== rimI, [Ribosomal protein bS18]-alanine N-acetyltransferase, Bordetella pertussis [Q7VTI3] ==

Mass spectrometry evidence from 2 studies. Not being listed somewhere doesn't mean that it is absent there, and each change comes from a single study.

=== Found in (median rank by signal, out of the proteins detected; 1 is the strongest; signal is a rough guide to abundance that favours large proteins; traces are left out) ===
- cultured cells — no. 1200 of 2300 (1 study)

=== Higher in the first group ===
- Bordetella pertussis Tohama I cultured in Steiner-Scholte medium; hfq deletion vs wild type, both in iron-replete medium: quantified only in hfq mutant iron-replete (n=4)

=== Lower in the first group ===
- Bordetella pertussis Tohama I cultured in Steiner-Scholte medium; iron-depleted vs iron-replete medium, hfq mutant: quantified only in hfq mutant iron-replete (n=4)